PC P-40:4

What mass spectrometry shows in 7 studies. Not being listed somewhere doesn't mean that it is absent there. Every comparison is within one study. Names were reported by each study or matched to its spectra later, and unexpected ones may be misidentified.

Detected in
- blood plasma (Homo sapiens)	2 studies
- MDA-MB-468 cells (Homo sapiens)	1 study
- blood serum (Homo sapiens)	1 study
- SKOV3IP1 cells (Homo sapiens)	1 study
- blood plasma (Mus musculus)	1 study
- ear skin (Mus musculus)	1 study

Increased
- ear skin of mice at 8 weeks of age | Spade vs wild type at 8 weeks | 1.9x (n=4)
- ear skin of mice at 10 weeks of age | Spade vs wild type at 10 weeks | 3.7x (n=3)
- human MDA-MB-468 breast cancer cells | 370 µM homocysteine for 24 h vs 100 µM methionine at 0 h | 1.7x (n=4)